Title: Gallus gallus AUP1 (CUE domain-containing protein)

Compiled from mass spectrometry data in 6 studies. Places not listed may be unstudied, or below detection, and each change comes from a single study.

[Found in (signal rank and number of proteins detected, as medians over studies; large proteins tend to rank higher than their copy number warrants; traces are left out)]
  liver: no. 2500 of 5300 (1 study)
  DT40 cells: no. 3100 of 6100 (1 study)
  midbrain: no. 3400 of 5800 (1 study)
  chondrogenic micromass culture: no. 3900 of 5900 (1 study)
  brain: no. 4300 of 6300 (1 study)

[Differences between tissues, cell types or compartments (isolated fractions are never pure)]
  migrasomes (collagen) vs cell body [Gallus gallus embryo cells]: 1.8x higher (n=3)